Title: Luc7l1, LUC7-like in Rattus norvegicus [A0A8I6A458]

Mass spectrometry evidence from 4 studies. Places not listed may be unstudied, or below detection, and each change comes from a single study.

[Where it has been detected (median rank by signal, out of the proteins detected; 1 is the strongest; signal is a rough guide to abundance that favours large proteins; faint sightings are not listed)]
  INS-1E cells | no. 1600 of 6300 (2 studies, 1500 to 1600)
  liver | no. 3500 of 5300 (2 studies, 2400 to 4700)

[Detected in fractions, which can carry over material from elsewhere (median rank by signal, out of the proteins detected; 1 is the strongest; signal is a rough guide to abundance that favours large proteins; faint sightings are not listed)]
  INS-1E cells, nucleus | no. 400 of 9300 (1 study)
  INS-1E cells, membranes | no. 1400 of 9300 (1 study)

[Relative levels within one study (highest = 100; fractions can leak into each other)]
  fractions of INS-1E cells: nucleus 100, membranes 14, whole 12, cytoplasm 7

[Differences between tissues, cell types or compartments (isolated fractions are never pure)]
  cytoplasm vs total lysate [Rattus norvegicus INS-1E cells]: 2.2x lower (n=3)
  nucleus vs total lysate [Rattus norvegicus INS-1E cells]: 8.1x higher (n=3)